== Homo sapiens SNTB1 Beta-1-syntrophin [Q13884] (entries 1 to 213 of 640) ==

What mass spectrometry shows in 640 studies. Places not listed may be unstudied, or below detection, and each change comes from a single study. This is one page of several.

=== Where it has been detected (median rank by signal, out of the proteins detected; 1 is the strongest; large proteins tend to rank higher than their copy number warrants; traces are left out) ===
• iPSC-derived retinal pigment epithelium; #280 of 7600 (1 study)
• imBMEP-A cells; #330 of 3500 (1 study)
• Hep3B2.1-7 cells; #490 of 6600 (1 study)
• synovial membrane; #570 of 7000 (1 study)
• retinal pigment epithelium; #660 of 7100 (1 study)
• intestine; #440 of 2600 (1 study)
• platelets; #520 of 3300 (6 studies, 250 to 1100)
• DKFZ-BT66 cells; #680 of 5700 (1 study)
• THP-1 macrophages (Homo sapiens with Vaccinia virus); #770 of 7200 (1 study)
• pancreas; #550 of 3600 (6 studies, 290 to 2300)
• HepAD38 cells; #630 of 4400 (1 study)
• trigeminal ganglion; #460 of 2300 (1 study)
• thyroid gland; #610 of 4000 (3 studies, 330 to 1700)
• Huh7 cells (Homo sapiens with SARS coronavirus); #790 of 6500 (1 study)
• OV81.2 cells; #850 of 7200 (1 study)
• inner limiting membrane; #260 of 670 (1 study)
• induced hepatocytes; #780 of 5900 (1 study)
• DKFZ-BT40 cells; #780 of 5600 (1 study)
• HepG2 cells; #820 of 6200 (19 studies, middle half 560 to 940)
• Huh7 cells (Homo sapiens with MERS coronavirus); #900 of 6900 (1 study)
• honeycomb cyst airway; #650 of 3500 (1 study)
• MD55A3 cells; #1000 of 7700 (1 study)
• exocrine pancreas; #970 of 5800 (2 studies, 800 to 1100)
• NCI-H660 cells; #1200 of 9500 (1 study)
• intestinal organoid monolayers (Homo sapiens with microbial community); #1000 of 6300 (1 study)
• cardiac fibroblasts; #800 of 3900 (1 study)
• blood platelets; #650 of 2600 (4 studies, 330 to 840)
• small airway; #690 of 2600 (1 study)
• prostate cancer organoids; #1100 of 7100 (1 study)
• metastatic pancreatic ductal adenocarcinoma tumor; #1100 of 7000 (1 study)
• mesangial cells; #1100 of 6800 (1 study)
• adrenal gland; #1100 of 6300 (3 studies, 960 to 1600)
• renal proximal tubular epithelial cells; #1200 of 7500 (1 study)
• CA1 region of hippocampus; #1000 of 5300 (1 study)
• mature monocyte-derived dendritic cells; #870 of 3800 (1 study)
• renal proximal tubular epithelial cells (Homo sapiens with BK polyomavirus); #1200 of 7500 (1 study)
• liver spheroids; #1100 of 5900 (1 study)
• pleura; #1100 of 5500 (1 study)
• gingival fibroblasts (Homo sapiens with Human alphaherpesvirus 1); #1100 of 5200 (1 study)
• primary hepatocytes; #1100 of 5400 (2 studies, 1000 to 1200)
• OCI-AML5 cells; #1200 of 5900 (1 study)
• osteoblasts; #1300 of 7100 (1 study)
• epiretinal membrane; #530 of 1200 (1 study)
• glomeruli; #920 of 3400 (2 studies, 470 to 1400)
• VL-17A cells; #1200 of 6100 (1 study)
• skeletal muscle fibers; #780 of 2400 (5 studies, 640 to 1200)
• coronary artery smooth muscle cells; #990 of 3800 (1 study)
• PSN1 cells; #1500 of 8900 (1 study)
• SaOS-2 cells; #1200 of 5400 (2 studies, 650 to 1700)
• OVCAR-3 cells; #1500 of 8700 (2 studies, 610 to 2400)
• alveolar type 2 epithelial cells; #820 of 2600 (1 study)
• HT-29 cells; #1500 of 9100 (3 studies, 1400 to 2100)
• MM6 cells; #1300 of 5900 (1 study)
• liver; #1100 of 4700 (20 studies, middle half 970 to 1400)
• substantia nigra; #1200 of 5000 (2 studies, 860 to 1500)
• hepatocyte spheroids; #940 of 3200 (3 studies, 530 to 1400)
• Huh7 cells; #1400 of 7500 (8 studies, middle half 1100 to 2100)
• hepatocytes; #1000 of 3500 (7 studies, 410 to 1100)
• WM239A cells; #1400 of 7200 (1 study)
• proximal tubular epithelial cells; #1400 of 6400 (1 study)
• JJN-3 cells; #1600 of 8400 (1 study)
• MOLM-13 cells; #1500 of 7600 (2 studies, 1300 to 1700)
• peripheral blood mononuclear cells; #1300 of 6100 (4 studies, 1000 to 2100)
• bone marrow-derived mesenchymal stromal cells; #440 of 650 (1 study)
• high-grade glioma; #1000 of 3500 (2 studies, 960 to 1100)
• enteroids; #1400 of 6300 (1 study)
• Mono-Mac-6 cells; #1400 of 6000 (1 study)
• type 2 skeletal muscle fibers; #780 of 1900 (1 study)
• SW1710 cells; #920 of 2500 (1 study)
• hippocampus; #1200 of 4200 (3 studies, 900 to 1300)
• olfactory bulb; #1000 of 3000 (2 studies, 900 to 1200)
• HFFF-TERT fibroblasts; #1600 of 6900 (2 studies, 1200 to 1900)
• articular chondrocytes; #1600 of 7200 (1 study)
• soleus muscle; #1100 of 3600 (1 study)
• OV231 cells; #1600 of 7200 (1 study)
• skeletal muscle; #910 of 2300 (14 studies, middle half 740 to 1300)
• muscle-tendon tissue; #1100 of 3000 (1 study)
• 1BR3-hTERT cells; #1700 of 7400 (1 study)
• middle temporal gyrus; #1100 of 3200 (1 study)
• Huh7 cells (Homo sapiens with Severe acute respiratory syndrome coronavirus 2); #1500 of 5900 (2 studies, 1300 to 1700)
• C3A cells; #1100 of 3400 (1 study)
• monocyte-derived macrophages; #1500 of 5700 (7 studies, 710 to 2700)
• lung; #1300 of 4600 (6 studies, 710 to 2000)
• U1 cells (Homo sapiens with Human immunodeficiency virus 1); #1600 of 6400 (1 study)
• myotubes; #1000 of 2500 (3 studies, 840 to 1400)
• prefrontal cortex; #1800 of 8500 (1 study)
• HFFF-TERT fibroblasts (Homo sapiens with Vaccinia virus); #1700 of 6900 (2 studies, 1300 to 2000)
• ML-2 cells; #1500 of 5800 (1 study)
• HCA2 fibroblasts; #900 of 2000 (1 study)
• synovial fibroblasts; #1600 of 6000 (1 study)
• pancreatic tumor; #1900 of 8200 (2 studies, 1700 to 2000)
• kidney organoids; #1300 of 3800 (2 studies, 1100 to 1500)
• pancreatic neuroendocrine neoplasm; #1700 of 7000 (1 study)
• PL-21 cells; #1600 of 5700 (1 study)
• thoracic aorta; #1800 of 6800 (1 study)
• carotid atherosclerotic plaque; #1400 of 4400 (1 study)
• OCI-AML3 cells; #1400 of 4300 (3 studies, 1100 to 1600)
• bone marrow mesenchymal stromal cells; #1500 of 4800 (2 studies, 1300 to 1700)
• epithelium overlying fibroblastic foci; #1100 of 2500 (1 study)
• RD cells; #1900 of 7700 (2 studies)
• lung airway cells; #840 of 1500 (1 study)
• midbrain organoids; #1700 of 6300 (1 study)
• SKM-1 cells; #1700 of 6000 (1 study)
• iPSC-derived macrophages; #1400 of 3700 (3 studies, 1100 to 2600)
• entorhinal cortex; #1500 of 4800 (1 study)
• colorectal cancer organoids; #1800 of 6300 (2 studies, 1100 to 2400)
• differentiated neural progenitor cells; #1700 of 5900 (1 study)
• thyroid; #1000 of 1900 (1 study)
• mitral valve; #1300 of 3000 (1 study)
• foreskin fibroblasts; #2000 of 7200 (1 study)
• LGG275 astrocytoma cells; #1700 of 5300 (1 study)
• iPSC-derived midbrain progenitor cells; #1900 of 6700 (1 study)
• intestinal epithelial cell monolayers; #1700 of 5500 (1 study)
• RD cells (Homo sapiens with Enterovirus A71); #1200 of 2600 (1 study)
• white matter; #1400 of 3600 (3 studies, 1300 to 2800)
• colon organoids; #1700 of 5400 (2 studies, 1600 to 1800)
• fibroblasts (Homo sapiens with Murine respirovirus); #2000 of 7300 (1 study)
• lung adenocarcinoma cells; #2000 of 7100 (2 studies, 1000 to 2900)
• exocrine pancreas parenchyma; #1200 of 2500 (1 study)
• monocytes; #1300 of 3100 (2 studies, 1100 to 1600)
• SNU-423 cells; #1900 of 6600 (1 study)
• Purkinje cells; #1400 of 3400 (1 study)
• pheochromocytoma cells; #1400 of 3600 (1 study)
• U937 cells; #1800 of 5400 (6 studies, 1200 to 3300)
• iPSC-derived microglia; #1900 of 6500 (3 studies, 1800 to 2100)
• type 1 skeletal muscle fibers; #1000 of 1900 (1 study)
• SW480 and SW620 cells; #1500 of 3700 (1 study)
• sensorimotor cortex; #1400 of 3200 (1 study)
• MV4-11 cells; #2000 of 6700 (5 studies, 1800 to 2500)
• jejunal enteroids; #2000 of 6700 (1 study)
• cerebral cortex; #1800 of 5500 (5 studies, 1600 to 2200)
• brainstem; #1600 of 4000 (1 study)
• 3D bone model; #1400 of 3300 (1 study)
• EOL-1 cells; #1900 of 5900 (1 study)
• iPSC-derived astrocytes (Homo sapiens with JC polyomavirus); #2200 of 7600 (1 study)
• medulla oblongata; #1300 of 2900 (1 study)
• perirhinal cortex; #1700 of 4900 (1 study)
• nasal epithelium ALI culture (Homo sapiens with Severe acute respiratory syndrome coronavirus 2); #1600 of 4300 (1 study)
• nasal epithelium ALI culture; #1600 of 4300 (1 study)
• LS1034 cells; #2200 of 7900 (1 study)
• KM12C cells; #2100 of 6800 (1 study)
• monocyte-derived mature dendritic cells; #1600 of 3900 (1 study)
• skin fibroblasts; #2200 of 7300 (2 studies, 1900 to 2400)
• myoblasts (Homo sapiens with Zika virus); #1500 of 3300 (1 study)
• tumor; #2000 of 6200 (1 study)
• HFF-1 cells; #1900 of 5400 (3 studies, 1700 to 3300)
• oral squamous cell carcinoma; #1800 of 4600 (1 study)
• NALM-6 cells; #2400 of 8100 (1 study)
• dentate gyrus; #1800 of 4900 (1 study)
• cerebral organoids; #2100 of 6500 (6 studies, 1200 to 5000)
• fibroblastic foci; #1400 of 2700 (1 study)
• TT cells; #2400 of 8100 (1 study)
• KGN cells; #1700 of 4100 (3 studies, 420 to 1800)
• NCI-H929 cells; #2400 of 8500 (1 study)
• OCI-AML2 cells; #1900 of 5200 (2 studies, 1500 to 2300)
• dental pulp stem cells; #1800 of 4400 (1 study)
• pancreatic stroma; #2000 of 5300 (1 study)
• blastocyst; #2000 of 5800 (1 study)
• myoblasts; #1600 of 3400 (1 study)
• MO3.13 cells; #1500 of 3200 (1 study)
• glomerulus; #1500 of 2900 (2 studies, 1100 to 1800)
• OE19 cells; #1600 of 3200 (1 study)
• peripheral blood leukemia cells; #2100 of 5600 (3 studies, 1900 to 3300)
• heart; #1800 of 4300 (2 studies, 1300 to 2400)
• femoral artery; #1700 of 3600 (1 study)
• MDA-MB-468 cells; #2300 of 6700 (3 studies, 1600 to 5600)
• glioblastoma cells; #2300 of 6800 (4 studies, 1400 to 3100)
• hepatocyte-like cells; #1600 of 3300 (1 study)
• cartilage chondrocytes; #1600 of 3100 (1 study)
• Calu-3 cells; #2500 of 7400 (2 studies, 960 to 3900)
• THP-1 macrophages; #2000 of 4900 (7 studies, 820 to 2700)
• occipital artery; #1900 of 4200 (1 study)
• ovarian tumor; #2500 of 7300 (3 studies, 2200 to 3000)
• nasal mucosa; #1800 of 4000 (1 study)
• SIG-M5 cells; #2200 of 5800 (1 study)
• microglia; #2500 of 7200 (1 study)
• PLB-985 cells; #2300 of 5900 (1 study)
• frontal cortex; #2200 of 5500 (2 studies, 1900 to 2400)
• craniopharyngioma; #1800 of 3600 (1 study)
• SW620 cells; #2400 of 6700 (4 studies, 1600 to 2800)
• 1411H cells; #1400 of 2100 (1 study)
• kidney cortex; #2300 of 6200 (1 study)
• aortic smooth muscle cells; #2200 of 5300 (1 study)
• CD34+ hematopoietic stem/progenitor cells; #2500 of 7000 (1 study)
• kidney tubules; #2100 of 5000 (1 study)
• KURAMOCHI cells; #2100 of 5100 (1 study)
• THP-1 cells (Homo sapiens with Mycobacterium marinum); #1700 of 3100 (1 study)
• SK-MEL-28 cells; #3100 of 11000 (1 study)
• bronchoalveolar lavage fluid; #2000 of 4600 (1 study)
• pancreatic islets; #2100 of 4700 (3 studies, 770 to 2700)
• AML cells; #2300 of 6000 (3 studies, 1900 to 3400)
• Huh-7 Lunet cells; #1600 of 2700 (1 study)
• cerebellum; #1800 of 3700 (4 studies, 1700 to 2500)
• macrophages; #1800 of 3600 (2 studies, 1500 to 2100)
• leukemic stem/progenitor cells; #2700 of 7800 (1 study)
• skeletal muscle myotubes; #1800 of 3400 (2 studies)
• H441 cells; #2600 of 7600 (3 studies, 1100 to 2700)
• brain; #2000 of 4500 (4 studies, 1300 to 2600)
• adrenal medulla; #1500 of 2400 (1 study)
• KM12SM cells; #2500 of 6700 (1 study)
• RPTEC/TERT1 cells; #1900 of 4000 (1 study)
• olfactory mucosa; #1800 of 3300 (1 study)
• KM12L4a cells; #2300 of 5600 (1 study)
• DLD-1 cells; #2100 of 4600 (7 studies, 1300 to 4100)
• MEL202 R625G-DEG cells; #2800 of 7900 (1 study)
• iris; #1600 of 2800 (1 study)
• Hs 578T cells; #2400 of 5800 (1 study)
• dermal fibroblasts; #2400 of 5700 (7 studies, 1200 to 3900)
• HepaRG cells; #1500 of 2200 (1 study)
• glioblastoma tumor; #1800 of 3100 (1 study)
• SEM cells; #2900 of 8100 (1 study)
• RMG-1 cells; #1600 of 2500 (1 study)
• melanoma; #2800 of 7300 (3 studies, 2400 to 3700)